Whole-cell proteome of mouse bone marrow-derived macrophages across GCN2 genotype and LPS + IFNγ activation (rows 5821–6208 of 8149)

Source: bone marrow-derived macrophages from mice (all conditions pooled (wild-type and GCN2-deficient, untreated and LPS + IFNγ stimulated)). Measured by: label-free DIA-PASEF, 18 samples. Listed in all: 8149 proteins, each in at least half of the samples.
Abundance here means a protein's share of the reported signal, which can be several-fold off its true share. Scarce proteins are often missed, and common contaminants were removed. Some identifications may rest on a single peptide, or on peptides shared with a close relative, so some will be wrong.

Ubiquitin-conjugating enzyme E2 T (Ube2t)	9.7 ppm
Haloacid dehalogenase-like hydrolase domain-containing protein 2 (Hdhd2)	9.7 ppm
S-adenosylmethionine sensor upstream of mTORC1 (Samtor)	9.7 ppm
UDP-N-acetylglucosamine transporter (Slc35a3)	9.7 ppm
Uncharacterized protein C1orf198 homolog (Q8C3W1)	9.7 ppm
Protein AAR2 homolog (Aar2)	9.7 ppm
E3 ubiquitin-protein ligase Mdm2 (Mdm2)	9.7 ppm
Solute carrier family 25 member 16 (Slc25a16)	9.7 ppm
SWI/SNF-related matrix-associated actin-dependent regulator of chromatin subfamily A containing DEAD/H box 1 (Smarcad1)	9.7 ppm
T-lymphoma invasion and metastasis-inducing protein 1 (Tiam1)	9.7 ppm
Probable ATP-dependent RNA helicase DDX10 (Ddx10)	9.7 ppm
Biorientation of chromosomes in cell division protein 1 (Bod1)	9.7 ppm
EEF1A lysine methyltransferase 4 (Eef1akmt4)	9.7 ppm
U3 small nucleolar RNA-associated protein 25 homolog (Utp25)	9.7 ppm
EEF1A lysine methyltransferase 2 (Eef1akmt2)	9.7 ppm
Coatomer subunit zeta-2 (Copz2)	9.7 ppm
Dedicator of cytokinesis protein 6 (Dock6)	9.6 ppm
Nondiscriminating glutamyl-tRNA synthetase EARS2, mitochondrial (Ears2)	9.6 ppm
Cyclin-dependent kinase 16 (Cdk16)	9.6 ppm
Testis-specific Y-encoded-like protein 1 (Tspyl1)	9.6 ppm
Lysosomal enzyme trafficking factor (Lyset)	9.6 ppm
Lymphocyte-specific helicase (Hells)	9.6 ppm
Pleckstrin homology domain-containing family A member 1 (Plekha1)	9.6 ppm
Protein LTV1 homolog (Ltv1)	9.6 ppm
Glucocorticoid modulatory element-binding protein 2 (Gmeb2)	9.6 ppm
Complex I intermediate-associated protein 30, mitochondrial (Ndufaf1)	9.6 ppm
Dyslexia-associated protein KIAA0319-like protein (Kiaa0319l)	9.6 ppm
RNA ligase 1 (Rlig1)	9.6 ppm
GTP cyclohydrolase 1 (Gch1)	9.6 ppm
Cyclin-L2 (Ccnl2)	9.6 ppm
Olfactomedin-like protein 3 (Olfml3)	9.6 ppm
Mediator of RNA polymerase II transcription subunit 9 (Med9)	9.6 ppm
Serine/threonine-protein kinase D2 (Prkd2)	9.5 ppm
Transmembrane protein 209 (Tmem209)	9.5 ppm
Nidogen-1 (Nid1)	9.5 ppm
Diphthine methyltransferase (Dph7)	9.5 ppm
S100P-binding protein (S100pbp)	9.5 ppm
Trinucleotide repeat-containing gene 6B protein (Tnrc6b)	9.5 ppm
Sestrin-2 (Sesn2)	9.5 ppm
Malonyl-CoA-acyl carrier protein transacylase, mitochondrial (Mcat)	9.5 ppm
Alsin (Als2)	9.5 ppm
Proton-coupled zinc antiporter SLC30A9, mitochondrial (Slc30a9)	9.5 ppm
Deubiquitinase MYSM1 (Mysm1)	9.5 ppm
Golgi reassembly-stacking protein 1 (Gorasp1)	9.5 ppm
ADP-ribosylation factor-like protein 5A (Arl5a)	9.5 ppm
Mineralization regulator ANKH (Ankh)	9.5 ppm
WD repeat and FYVE domain-containing protein 1 (Wdfy1)	9.4 ppm
Pygopus 2 (Pygo2)	9.4 ppm
Carbohydrate sulfotransferase 12 (Chst12)	9.4 ppm
Sideroflexin-5 (Sfxn5)	9.4 ppm
Tripartite motif-containing protein 59 (Trim59)	9.4 ppm
Interleukin-3 receptor subunit alpha (Il3ra)	9.4 ppm
E3 SUMO-protein ligase PIAS2 (Pias2)	9.4 ppm
Zinc finger X-chromosomal protein (Zfx)	9.4 ppm
Protein CASC3 (Casc3)	9.4 ppm
Nuclear exosome regulator NRDE2 (Nrde2)	9.4 ppm
Glutamyl-tRNA(Gln) amidotransferase subunit C, mitochondrial (Gatc)	9.4 ppm
Pre-mRNA-splicing factor SLU7 (Slu7)	9.4 ppm
Lysine-rich nucleolar protein 1 (Knop1)	9.4 ppm
Thioredoxin domain-containing protein 11 (Txndc11)	9.4 ppm
Nitric oxide-associated protein 1 (Noa1)	9.4 ppm
Predicted gene 14391 (Gm6710)	9.4 ppm
Protein HIRA (Hira)	9.4 ppm
Neuroguidin (Ngdn)	9.4 ppm
Polyhomeotic-like protein 2 (Phc2)	9.4 ppm
BLOC-2 complex member HPS3 (Hps3)	9.3 ppm
Pseudouridylate synthase PUS7L (Pus7l)	9.3 ppm
Asparaginyl-tRNA synthetase (Nars2)	9.3 ppm
Melanoma-associated antigen D1 (Maged1)	9.3 ppm
GTP-binding nuclear protein Ran (1700009N14Rik)	9.3 ppm
Suppressor of cytokine signaling 3 (Socs3)	9.3 ppm
Zinc finger C2HC domain-containing protein 1A (Zc2hc1a)	9.3 ppm
Citron Rho-interacting kinase (Cit)	9.3 ppm
Mitochondrial ribosome-associated GTPase 1 (Mtg1)	9.3 ppm
ATP-dependent DNA helicase Q5 (Recql5)	9.3 ppm
Integrator complex subunit 15 (Ints15)	9.3 ppm
Uncharacterized protein C11orf98 homolog (Q9D937)	9.3 ppm
Transforming acidic coiled-coil-containing protein 3 (Tacc3)	9.3 ppm
Folliculin-interacting protein 2 (Fnip2)	9.3 ppm
D-aminoacyl-tRNA deacylase 1 (Dtd1)	9.3 ppm
Protein fem-1 homolog C (Fem1c)	9.2 ppm
Mediator of RNA polymerase II transcription subunit 28 (Med28)	9.2 ppm
NK-tumor recognition protein (Nktr)	9.2 ppm
Nuclear distribution protein nudE homolog 1 (Nde1)	9.2 ppm
Probable cysteine--tRNA ligase, mitochondrial (Cars2)	9.2 ppm
Probable gluconokinase (Idnk)	9.2 ppm
Acyl-CoA 6-desaturase (Fads2)	9.2 ppm
Signaling lymphocytic activation molecule (Slamf1)	9.2 ppm
Choline kinase alpha (Chka)	9.2 ppm
Numb-like protein (Numbl)	9.2 ppm
Exostosin-like 2 (Extl2)	9.2 ppm
ATP-dependent DNA helicase Q1 (Recql)	9.2 ppm
Krueppel-like factor 13 (Klf13)	9.2 ppm
B-cell lymphoma 3 protein homolog (Bcl3)	9.2 ppm
Tetratricopeptide repeat protein 7B (Ttc7b)	9.2 ppm
Interleukin-3 receptor class 2 subunit beta (Csf2rb2)	9.2 ppm
Cyclin-dependent kinase 12 (Cdk12)	9.2 ppm
Zinc finger protein 148 (Znf148)	9.2 ppm
Aprataxin and PNK-like factor (Aplf)	9.2 ppm
Adenosine 5'-monophosphoramidase HINT3 (Hint3)	9.2 ppm
Peptidyl-prolyl cis-trans isomerase FKBP1B (Fkbp1b)	9.2 ppm
Chromodomain Y-like protein 2 (Cdyl2)	9.2 ppm
RAB6-interacting golgin (Gorab)	9.1 ppm
AP-4 complex subunit beta-1 (Ap4b1)	9.1 ppm
Sentrin-specific protease 7 (Senp7)	9.1 ppm
Ribulose-phosphate 3-epimerase (Rpe)	9.1 ppm
Presenilin-associated rhomboid-like protein, mitochondrial (Parl)	9.1 ppm
Sterol 26-hydroxylase, mitochondrial (Cyp27a1)	9.1 ppm
Centrosomal protein of 41 kDa (Cep41)	9.1 ppm
LYR motif-containing protein 2 (Lyrm2)	9.1 ppm
DNA-dependent protein kinase catalytic subunit (Prkdc)	9.1 ppm
Protein UXT (Uxt)	9.1 ppm
Bis(5'-adenosyl)-triphosphatase enpp4 (Enpp4)	9.1 ppm
Vitamin K-dependent protein S (Pros1)	9.1 ppm
Interleukin-15 receptor subunit alpha (Il15ra)	9.1 ppm
FAST kinase domain-containing protein 2, mitochondrial (Fastkd2)	9.1 ppm
rRNA-processing protein UTP23 homolog (Utp23)	9.1 ppm
Protein lifeguard 4 (Tmbim4)	9.1 ppm
E3 ubiquitin-protein ligase MIB1 (Mib1)	9.1 ppm
Dolichyl-diphosphooligosaccharide--protein glycosyltransferase subunit TUSC3 (Tusc3)	9.1 ppm
Large ribosomal subunit protein uL30m (Mrpl30)	9.1 ppm
Inactive tyrosine-protein kinase 7 (Ptk7)	9.1 ppm
DnaJ homolog subfamily C member 21 (Dnajc21)	9 ppm
Zinc finger protein 40 (Hivep1)	9 ppm
Vascular endothelial growth factor receptor 3 (Flt4)	9 ppm
Oxysterol-binding protein-related protein 2 (Osbpl2)	9 ppm
Arylsulfatase G (Arsg)	9 ppm
Inactive tyrosine-protein kinase PRAG1 (Prag1)	9 ppm
SWI/SNF-related matrix-associated actin-dependent regulator of chromatin subfamily A-like protein 1 (Smarcal1)	9 ppm
Beta-enolase (Eno3)	9 ppm
Borealin (Cdca8)	9 ppm
tRNA N(3)-cytidine methyltransferase METTL6 (Mettl6)	9 ppm
Tetratricopeptide repeat protein 39C (Ttc39c)	9 ppm
Transcription initiation factor TFIID subunit 7 (Taf7)	9 ppm
GPI alpha-1,2-mannosyltransferase 3 (Pigb)	9 ppm
Major facilitator superfamily domain-containing protein 12 (Mfsd12)	9 ppm
Iduronate 2-sulfatase (Ids)	9 ppm
Endonuclease 8-like 1 (Neil1)	9 ppm
Interleukin-10 receptor subunit beta (Il10rb)	9 ppm
Protein arginine N-methyltransferase 6 (Prmt6)	9 ppm
Rhomboid domain-containing protein 2 (Rhbdd2)	8.9 ppm
Calcium-independent phospholipase A2-gamma (Pnpla8)	8.9 ppm
Contactin-4 (Cntn4)	8.9 ppm
Abscission/NoCut checkpoint regulator (Zfyve19)	8.9 ppm
E3 ubiquitin-protein ligase UHRF1 (Uhrf1)	8.9 ppm
GTP-binding protein 8 (Gtpbp8)	8.9 ppm
Cx9C motif-containing protein 4 (Cmc4)	8.9 ppm
Serine/threonine-protein kinase tousled-like 1 (Tlk1)	8.9 ppm
Urokinase-type plasminogen activator (Plau)	8.9 ppm
ATP synthase subunit C lysine N-methyltransferase (Atpsckmt)	8.9 ppm
DNA-directed RNA polymerase I subunit RPA34 (Polr1g)	8.9 ppm
Predicted gene 14548 (Gm14548)	8.9 ppm
Breast cancer metastasis-suppressor 1-like protein (Brms1l)	8.9 ppm
Phospholipase (Pld1)	8.9 ppm
Spermatogenesis-associated protein 13 (Spata13)	8.9 ppm
Zinc finger CCCH type-containing 7B (Zc3h7b)	8.9 ppm
CREB-regulated transcription coactivator 1 (Crtc1)	8.9 ppm
Sister chromatid cohesion protein DCC1 (DSCC1)	8.9 ppm
Probable ATP-dependent RNA helicase DDX56 (Ddx56)	8.9 ppm
5'-AMP-activated protein kinase subunit beta-2 (Prkab2)	8.8 ppm
Phosphatidylinositol 3-kinase regulatory subunit beta (Pik3r2)	8.8 ppm
E3 ubiquitin-protein ligase MGRN1 (Mgrn1)	8.8 ppm
GDP-D-glucose phosphorylase 1 (Gdpgp1)	8.8 ppm
AT-rich interactive domain-containing protein 5A (Arid5a)	8.8 ppm
Transcription initiation factor TFIID subunit 1 (Taf1)	8.8 ppm
Metal regulatory transcription factor 1 (Mtf1)	8.8 ppm
Cysteine-rich hydrophobic domain-containing protein 2 (Chic2)	8.8 ppm
3',5'-cyclic-AMP phosphodiesterase 4A (Pde4a)	8.8 ppm
INO80 complex subunit C (Ino80c)	8.8 ppm
tRNA-dihydrouridine(20) synthase [NAD(P)+]-like (Dus2)	8.8 ppm
Acyl-CoA dehydrogenase family member 11 (Acad11)	8.8 ppm
Tyrosine-protein kinase JAK2 (Jak2)	8.8 ppm
Solute carrier family 41 member 3 (Slc41a3)	8.8 ppm
THO complex subunit 7 homolog (Thoc7)	8.8 ppm
Leucine-rich repeat transmembrane protein FLRT2 (Flrt2)	8.8 ppm
E3 ubiquitin-protein ligase ZNF598 (Znf598)	8.7 ppm
Centrosomal protein 192 (Cep192)	8.7 ppm
Transmembrane protein 87B (Tmem87b)	8.7 ppm
Sacsin (Sacs)	8.7 ppm
Serine/threonine-protein kinase LATS1 (Lats1)	8.7 ppm
Pyridoxal phosphate phosphatase PHOSPHO2 (Phospho2)	8.7 ppm
F-actin-uncapping protein LRRC16A (Carmil1)	8.7 ppm
Splicing factor YJU2 (Yju2)	8.7 ppm
Dual specificity protein phosphatase 12 (Dusp12)	8.7 ppm
Bifunctional apoptosis regulator (Bfar)	8.7 ppm
Protein-L-isoaspartate O-methyltransferase domain-containing protein 2 (Pcmtd2)	8.7 ppm
Transcription elongation factor 1 homolog (Elof1)	8.7 ppm
Mitochondrial import inner membrane translocase subunit Tim17-B (Timm17b)	8.7 ppm
Cyclic GMP-AMP synthase (Cgas)	8.7 ppm
DNA-directed RNA polymerase II subunit GRINL1A (Polr2m)	8.7 ppm
Dol-P-Man:Man(5)GlcNAc(2)-PP-Dol alpha-1,3-mannosyltransferase (Alg3)	8.7 ppm
Protein timeless homolog (Timeless)	8.7 ppm
Protein ABHD15 (Abhd15)	8.7 ppm
Ubiquitin carboxyl-terminal hydrolase 3 (Usp3)	8.7 ppm
Protein MGARP (Mgarp)	8.7 ppm
E3 ubiquitin-protein ligase PPP1R11 (Ppp1r11)	8.7 ppm
Palmitoyltransferase ZDHHC21 (Zdhhc21)	8.7 ppm
Baculoviral IAP repeat-containing protein 5 (Birc5)	8.7 ppm
Mitochondrial glutathione transporter SLC25A40 (Slc25a40)	8.6 ppm
NF-kappa-B inhibitor zeta (Nfkbiz)	8.6 ppm
Short transient receptor potential channel 4-associated protein (Trpc4ap)	8.6 ppm
3-phosphoinositide-dependent protein kinase 1 (Pdpk1)	8.6 ppm
Phosphatidylinositol 4,5-bisphosphate 3-kinase catalytic subunit alpha isoform (Pik3ca)	8.6 ppm
mRNA decay activator protein ZFP36L2 (Zfp36l2)	8.6 ppm
Nucleus accumbens-associated protein 2 (Nacc2)	8.6 ppm
Transmembrane protein 177 (Tmem177)	8.6 ppm
Predicted gene, 28044 (Gm28044)	8.6 ppm
CUE domain-containing protein 1 (Cuedc1)	8.6 ppm
Pleckstrin homology domain-containing family M member 2 (Plekhm2)	8.6 ppm
SPRY domain-containing 3 (Spryd3)	8.6 ppm
C-type lectin domain family 11 member A (Clec11a)	8.6 ppm
Pre-mRNA-splicing factor SYF2 (Syf2)	8.6 ppm
Cadherin-1 (Cdh1)	8.6 ppm
LIM domain kinase 2 (Limk2)	8.6 ppm
Isochorismatase domain-containing protein 2B (Isoc2b)	8.6 ppm
Autophagy-related protein 9A (Atg9a)	8.6 ppm
Mitogen-activated protein kinase 7 (Mapk7)	8.6 ppm
F-BAR and double SH3 domains protein 2 (Fchsd2)	8.6 ppm
GPI ethanolamine phosphate transferase 2 (Pigg)	8.6 ppm
Lysozyme C-1 (Lyz1)	8.5 ppm
Pleckstrin homology domain-containing family M member 3 (Plekhm3)	8.5 ppm
Pseudouridylate synthase RPUSD4, mitochondrial (Rpusd4)	8.5 ppm
Phytanoyl-CoA dioxygenase, peroxisomal (Phyh)	8.5 ppm
Actin-related protein 6 (Actr6)	8.5 ppm
Sodium/myo-inositol cotransporter (Slc5a3)	8.5 ppm
Dual specificity phosphatase 28 (Dusp28)	8.5 ppm
Syndecan-4 (Sdc4)	8.5 ppm
Protein phosphatase Slingshot homolog 1 (Ssh1)	8.5 ppm
RB1-inducible coiled-coil protein 1 (Rb1cc1)	8.5 ppm
TNF receptor-associated factor 5 (Traf5)	8.5 ppm
Methionine--tRNA ligase, mitochondrial (Mars2)	8.5 ppm
Microtubule-associated protein 2 (Map2)	8.5 ppm
Cytochrome c oxidase assembly protein COX19 (Cox19)	8.5 ppm
HSPB1-associated protein 1 (Hspbap1)	8.5 ppm
Class II histocompatibility antigen, M alpha chain (H2-DMa)	8.5 ppm
Protein Noxp20 (Fam114a1)	8.5 ppm
Ankyrin repeat domain 50 (Ankrd50)	8.5 ppm
E3 ubiquitin-protein ligase Rnf220 (Rnf220)	8.5 ppm
Threonylcarbamoyladenosine tRNA methylthiotransferase (Cdkal1)	8.5 ppm
Carboxypeptidase B2 (Cpb2)	8.4 ppm
Transcription factor Sp2 (Sp2)	8.4 ppm
Ubiquinol-cytochrome c reductase complex assembly factor 1 (Uqcc1)	8.4 ppm
Swi5-dependent recombination DNA repair protein 1 homolog (Sfr1)	8.4 ppm
Zinc finger CCCH domain-containing protein 10 (Zc3h10)	8.4 ppm
Methenyltetrahydrofolate synthase domain-containing protein (Mthfsd)	8.4 ppm
RPA-related protein RADX (Radx)	8.4 ppm
Ubiquitin carboxyl-terminal hydrolase 32 (Usp32)	8.4 ppm
Solute carrier family 2, facilitated glucose transporter member 8 (Slc2a8)	8.4 ppm
Serine/threonine-protein phosphatase 6 regulatory ankyrin repeat subunit A (Ankrd28)	8.4 ppm
G-protein coupled receptor-associated protein LMBRD2 (Lmbrd2)	8.4 ppm
RNA-binding protein Musashi homolog 2 (Msi2)	8.4 ppm
tRNA wybutosine-synthesizing protein 5 (Tyw5)	8.4 ppm
Serine protease inhibitor A3F (Serpina3f)	8.4 ppm
TSC22 domain family protein 2 (Tsc22d2)	8.4 ppm
Coiled-coil domain-containing protein 127 (Ccdc127)	8.4 ppm
Leucine-rich repeat serine/threonine-protein kinase 1 (Lrrk1)	8.4 ppm
Large ribosomal subunit protein bL35m (Mrpl35)	8.4 ppm
Carboxymethylenebutenolidase homolog (Cmbl)	8.4 ppm
Surfeit locus protein 2 (Surf2)	8.3 ppm
Peroxisomal biogenesis factor 3 (Pex3)	8.3 ppm
UHRF1 (ICBP90)-binding protein 1 (Uhrf1bp1)	8.3 ppm
Cyclin-L1 (Ccnl1)	8.3 ppm
Transmembrane emp24 domain-containing protein 3 (Tmed3)	8.3 ppm
DNA-binding protein RFX2 (Rfx2)	8.3 ppm
Coenzyme Q10A (Coq10a)	8.3 ppm
Cadherin-6 (Cdh6)	8.3 ppm
Small integral membrane protein 29 (Smim29)	8.3 ppm
Poly(A) RNA polymerase GLD2 (Tent2)	8.3 ppm
Putative pre-mRNA-splicing factor ATP-dependent RNA helicase DHX32 (Dhx32)	8.3 ppm
Olfactory receptor 59 (Olfr59)	8.3 ppm
GA-binding protein subunit beta-2 (Gabpb2)	8.3 ppm
Protein Aster-A (Gramd1a)	8.3 ppm
Spermine oxidase (Smox)	8.3 ppm
Solute carrier family 35 member B1 (Slc35b1)	8.3 ppm
FHF complex subunit HOOK-interacting protein 2B (Fhip2b)	8.3 ppm
Vacuolar protein sorting-associated protein 54 (Vps54)	8.3 ppm
Mitochondrial calcium uniporter regulator 1 (Mcur1)	8.3 ppm
Arginine-glutamic acid dipeptide repeats protein (Rere)	8.3 ppm
Serine/threonine-protein kinase PAK 4 (Pak4)	8.3 ppm
Guanine nucleotide-binding protein subunit alpha-11 (Gna11)	8.3 ppm
Kinesin-like protein KIF15 (Kif15)	8.3 ppm
Protein FAM151B (Fam151b)	8.3 ppm
Cysteine-rich DPF motif domain-containing protein 1 (Cdpf1)	8.2 ppm
tRNA methyltransferase 10 homolog A (Trmt10a)	8.2 ppm
Taperin (Tprn)	8.2 ppm
Protein S100-A9 (S100a9)	8.2 ppm
Proline-rich protein 12 (Prr12)	8.2 ppm
Histone-lysine N-methyltransferase 2B (Kmt2b)	8.2 ppm
AN1-type zinc finger protein 5 (Zfand5)	8.2 ppm
Mitogen-activated protein kinase kinase kinase kinase 3 (Map4k3)	8.2 ppm
Ski-like protein (Skil)	8.2 ppm
TATA box-binding protein-like 1 (Tbpl1)	8.2 ppm
Multivesicular body subunit 12B (Mvb12b)	8.2 ppm
Mitochondrial tRNA-specific 2-thiouridylase 1 (Trmu)	8.2 ppm
Prolyl 3-hydroxylase OGFOD1 (Ogfod1)	8.2 ppm
Transmembrane protein 50B (Tmem50b)	8.2 ppm
Polyamine deacetylase HDAC10 (Hdac10)	8.2 ppm
Autophagy-related protein 101 (Atg101)	8.2 ppm
Condensin-2 complex subunit D3 (Ncapd3)	8.2 ppm
Cytochrome c oxidase assembly factor 4 homolog, mitochondrial (COA4)	8.2 ppm
Probable proline--tRNA ligase, mitochondrial (Pars2)	8.1 ppm
CD302 antigen (Cd302)	8.1 ppm
Chronophin (Pdxp)	8.1 ppm
RNA-binding motif, single-stranded-interacting protein 2 (Rbms2)	8.1 ppm
Zinc finger protein 292 (Zfp292)	8.1 ppm
D-glucuronyl C5-epimerase (Glce)	8.1 ppm
Ubiquitin carboxyl-terminal hydrolase CYLD (Cyld)	8.1 ppm
GTP-binding protein RAD (Rrad)	8.1 ppm
182 kDa tankyrase-1-binding protein (Tnks1bp1)	8.1 ppm
AP-3 complex subunit mu-2 (Ap3m2)	8.1 ppm
Ankyrin repeat and BTB/POZ domain-containing protein 2 (Abtb2)	8.1 ppm
Alpha/beta hydrolase domain-containing protein 17C (Abhd17c)	8.1 ppm
High mobility group protein 20A (Hmg20a)	8.1 ppm
Ribonuclease 3 (Drosha)	8.1 ppm
ATPase MORC2A (Morc2a)	8.1 ppm
Ergosterol biosynthetic protein 28 homolog (Erg28)	8.1 ppm
Protein argonaute-3 (Ago3)	8.1 ppm
THO complex subunit 2 (Thoc2l)	8.1 ppm
Zinc finger HIT domain-containing protein 3 (Znhit3)	8.1 ppm
G1/S-specific cyclin-D2 (Ccnd2)	8 ppm
A1-d protein (Bcl2a1d)	8 ppm
Mitochondrial thiamine pyrophosphate carrier (Slc25a19)	8 ppm
F-box only protein 38 (Fbxo38)	8 ppm
Phospholipid phosphatase 1 (Plpp1)	8 ppm
Brain mitochondrial carrier protein 1 (Slc25a14)	8 ppm
Small ribosomal subunit protein mS37 (Chchd1)	8 ppm
PAX-interacting protein 1 (Paxip1)	8 ppm
T-complex protein 11-like protein 1 (Tcp11l1)	8 ppm
Squalene monooxygenase (Sqle)	8 ppm
Mucolipin-1 (Mcoln1)	8 ppm
Ataxin-1 (Atxn1)	8 ppm
Chondroitin sulfate proteoglycan 4 (Cspg4)	8 ppm
Transcription initiation factor TFIID subunit 10 (Taf10)	8 ppm
Phosphopantothenoylcysteine decarboxylase (Ppcdc)	8 ppm
Sodium-dependent multivitamin transporter (Slc5a6)	8 ppm
EEF1A lysine methyltransferase 1 (Eef1akmt1)	7.9 ppm
Tyrosine-protein phosphatase non-receptor type 22 (Ptpn22)	7.9 ppm
Cilia- and flagella-associated protein 36 (Cfap36)	7.9 ppm
Mediator of RNA polymerase II transcription subunit 21 (Med21)	7.9 ppm
Death domain-containing protein CRADD (Cradd)	7.9 ppm
Centromere protein V (Cenpv)	7.9 ppm
Ribosome biogenesis protein NOP53 (Nop53)	7.9 ppm
Fanconi anemia group D2 protein homolog (Fancd2)	7.9 ppm
Zinc finger protein 668 (Znf668)	7.9 ppm
Telomere-associated protein RIF1 (Rif1)	7.9 ppm
Protein kinase C iota type (Prkci)	7.9 ppm
Sodium channel modifier 1 (Scnm1)	7.9 ppm
Equilibrative nucleobase transporter 1 (Slc43a3)	7.9 ppm
STAGA complex 65 subunit gamma (Supt7l)	7.9 ppm
Friend leukemia integration 1 transcription factor (Fli1)	7.9 ppm
Double-stranded RNA-binding protein Staufen homolog 2 (Stau2)	7.9 ppm
C-type lectin domain family 4, member a1 (Clec4a1)	7.9 ppm
Sorting nexin-14 (Snx14)	7.9 ppm
PITH domain-containing protein 1 (Pithd1)	7.9 ppm
Transient receptor potential cation channel subfamily M member 7 (Trpm7)	7.9 ppm
AT-rich interactive domain-containing protein 5B (Arid5b)	7.9 ppm
HAUS augmin-like complex subunit 3 (Haus3)	7.9 ppm
SWI/SNF-related matrix-associated actin-dependent regulator of chromatin subfamily E member 1-related (Hmg20b)	7.9 ppm
WD repeat-containing protein 46 (Wdr46)	7.9 ppm
Single-strand selective monofunctional uracil DNA glycosylase (Smug1)	7.9 ppm
Glutamate-rich 1 (Erich1)	7.9 ppm
Pigb opposite strand 1 (Pigbos1)	7.9 ppm
U3 small nucleolar RNA-associated protein NOL7 (Nol7)	7.9 ppm
Cytochrome b (Mt-Cyb)	7.9 ppm
Dimethyladenosine transferase 1, mitochondrial (Tfb1m)	7.9 ppm
ADP-ribosylation factor-like protein 6-interacting protein 4 (Arl6ip4)	7.9 ppm
Intraflagellar transport protein 25 homolog (Ift25)	7.8 ppm
Mothers against decapentaplegic homolog 1 (Smad1)	7.8 ppm
GATOR1 complex protein NPRL2 (Nprl2)	7.8 ppm
F-BAR domain only protein 1 (Fcho1)	7.8 ppm
C-C chemokine receptor type 1 (Ccr1)	7.8 ppm
Transmembrane protein 11, mitochondrial (Tmem11)	7.8 ppm
Inhibitor of growth protein 4 (Ing4)	7.8 ppm
Epsin-2 (Epn2)	7.8 ppm
Probable U3 small nucleolar RNA-associated protein 11 (Utp11)	7.8 ppm
Glutamine synthetase (Glul)	7.8 ppm
Insulin-like growth factor-binding protein complex acid labile subunit (Igfals)	7.8 ppm
Transcription factor Maf (Maf)	7.8 ppm
Leucine-rich repeat and WD repeat-containing protein 1 (LRWD1)	7.8 ppm
Glycoprotein-N-acetylgalactosamine 3-beta-galactosyltransferase 1 (C1galt1)	7.8 ppm
Protein SPT2 homolog (Spty2d1)	7.8 ppm
Zinc finger MYM-type protein 2 (Zmym2)	7.8 ppm
Cytochrome c oxidase subunit 6A1, mitochondrial (Cox6a1)	7.8 ppm
E3 ubiquitin-protein ligase Jade-2 (Jade2)	7.8 ppm
Protein IMPACT (Impact)	7.8 ppm
E3 ubiquitin-protein ligase RING2 (Rnf2)	7.8 ppm
Exostosin-like 3 (Extl3)	7.8 ppm
DNA-directed RNA polymerase I subunit RPA49 (Polr1e)	7.8 ppm